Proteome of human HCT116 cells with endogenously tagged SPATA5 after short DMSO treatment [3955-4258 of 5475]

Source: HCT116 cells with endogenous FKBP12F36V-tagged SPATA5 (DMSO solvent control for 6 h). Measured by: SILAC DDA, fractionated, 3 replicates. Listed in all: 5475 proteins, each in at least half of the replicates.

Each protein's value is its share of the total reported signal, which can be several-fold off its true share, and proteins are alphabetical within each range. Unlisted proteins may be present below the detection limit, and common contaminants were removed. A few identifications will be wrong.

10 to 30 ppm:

• ABCD1
• ABHD12
• ABHD5
• ABR
• ABRAXAS2
• ACOT11
• ADPGK
• AGAP3
• ALDH16A1
• ALDH5A1
• ALG13
• ANAPC2
• ANKRD28
• AP1S1
• ARHGAP4
• ARHGEF18
• ASB6
• ATG7
• ATG9A
• ATP2C1
• ATR
• BAD
• BAZ2A
• BCKDHA
• BPNT2
• BRD1
• BRD3
• C5orf22
• CA13
• CACUL1
• CALCOCO2
• CAMSAP2
• CBLL1
• CCDC9
• CCNB1
• CCNH
• CCNL1
• CDC34
• CEBPB
• CHMP2A
• CHMP3
• CHMP7
• CHRAC1
• CLK3
• CNNM2
• COG4
• COL6A1
• COQ7
• CSNK1G2
• CST3
• CUSTOS
• CYSRT1
• CYSTM1
• D2HGDH
• DCAF8
• DCTN5
• DHX33
• DHX34
• DHX36
• DIAPH2
• EGLN1
• EHMT1
• ERICH5
• EXOC1
• EXOC6B
• FAM222B
• FNBP1L
• FRA10AC1
• FZD6
• GCAT
• GINS4
• GLE1
• GNE
• GOLGA7
• GOLPH3
• GPALPP1
• GPN1
• GSK3B
• GTF2H4
• H7C417 – CRAL-TRIO domain-containing protein
• HAUS6
• HELZ2
• HERC1
• HIKESHI
• HSP90AA4P
• ICMT
• INTS12
• IRF2BP1
• JAGN1
• JCAD
• KATNB1
• KCMF1
• KIF11
• KIF2C
• KIF3A
• KRT20
• KRT7
• LAGE3
• LDAH
• LIMD1
• LRIF1
• LY6D
• MAN1A1
• MAOA
• MAP1A
• MAP7D1
• MAPKAPK2
• MARK1
• MCRIP1
• MELTF
• MET
• MICALL1
• MLYCD
• MNAT1
• MOCS3
• MPP2
• MRFAP1
• MT-ND1
• MT-ND4
• MTFMT
• MTRF1L
• MXRA7
• MYCBP2
• NADK2
• NARS2
• NAV1
• NDUFB8
• NFAT5
• NFIA
• NGRN
• NRF1
• OASL
• OPTN
• OS9
• OSBPL11
• P4HA2
• PEX3
• PHF23
• PIK3R2
• PITHD1
• PLPP2
• PLXNA1
• POC5
• POLR3C
• POLR3D
• POLR3H
• PPOX
• PPP1R12C
• PRKAG1
• PRXL2A
• PSME3IP1
• QRSL1
• RABGGTB
• RANBP6
• RBM45
• RBMXL1
• RELB
• RHOT1
• RIGI
• RINT1
• RIPK1
• RNF25
• RTN4IP1
• SEC24D
• SETD1A
• SGSH
• SH2D3A
• SIRT6
• SLC30A7
• SLC33A1
• SLC35A4
• SLC35F2
• SLC44A1
• SLC44A2
• SMARCA1
• SMDT1
• SMG8
• SMG9
• SNF8
• SPAG1
• SPRYD4
• SPTY2D1
• SRCAP
• SRP19
• SRPK2
• SS18
• STAM2
• STOM
• STX17
• STX8
• SURF2
• SYF2
• TAF2
• TAP1
• TARS2
• TASOR2
• TBC1D23
• TBC1D8B
• TEAD1
• TEP1
• THOC5
• TIMM17A
• TIMMDC1
• TMED8
• TMEM230
• TMEM245
• TOP3B
• TRAFD1
• TRIM2
• TRIM65
• TUT7
• TXNL4A
• UBQLN2
• UBXN6
• VIPAS39
• VPS11
• VPS13B
• VPS26C
• VTI1B
• WBP2
• WDR81
• ZBTB7B
• ZC2HC1A
• ZCCHC9
• ZKSCAN1
• ZMYND8
• ZNF598
• ZNF787

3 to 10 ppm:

• AAK1
• ABCC2
• AKT1
• APOOL
• ARL2BP
• ARMH3
• ATP1A3
• ATXN3
• BCAM
• CDR2L
• CHAF1B
• CHMP4A
• CIB1
• CIC
• COG8
• COMMD10
• COMMD4
• CPVL
• CREBBP
• EFR3A
• EGFL7
• EIPR1
• EMC3
• FCHO2
• GALNS
• GINS3
• GULP1
• HEMK2
• INTS10
• ISG20L2
• ITGA5
• KIF1C
• LIAS
• LRCH1
• LYRM1
• METTL1
• MTRES1
• NFYA
• NSMCE1
• NUMB
• OSGEPL1
• PABIR2
• PATL1
• PDE5A
• PFKFB2
• PLEKHA1
• POGLUT1
• POGLUT2
• PPP2R5A
• RABGAP1
• RALGAPB
• REEP3
• RHBDD2
• RIMOC1
• RIOK2
• RPP14
• RSRC1
• SDHC
• SERPINE2
• SEZ6L2
• SLBP
• SLU7
• TADA1
• TMEM109
• TMEM160
• TMEM263
• TMUB2
• TRIM21
• TRMU
• TTC17
• VMA12
• YEATS2
• ZNF143
• ZNF281
• ZNF687
• ZNHIT6